**creA (Creatinase), Pseudomonas putida**

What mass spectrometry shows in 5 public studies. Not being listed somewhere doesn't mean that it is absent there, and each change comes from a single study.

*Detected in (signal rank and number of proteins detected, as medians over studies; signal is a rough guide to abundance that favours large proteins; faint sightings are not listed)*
- cultured cells — #1300 of 2100 (4 studies, 1300 to 1400)

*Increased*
- Pseudomonas putida KT2440 cells; 50 uM PQQ vs DMSO, start-phase culture: 1.5x (n=4)

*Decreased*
- Pseudomonas putida KT2440 engineered strain 2595; 48 h vs 8 h in deepwell plates: 1.6x (n=3)
- Pseudomonas putida KT2440 cells in early exponential growth; 0.2 mM NaF vs no NaF in crcB deletion: 1.8x (n=3)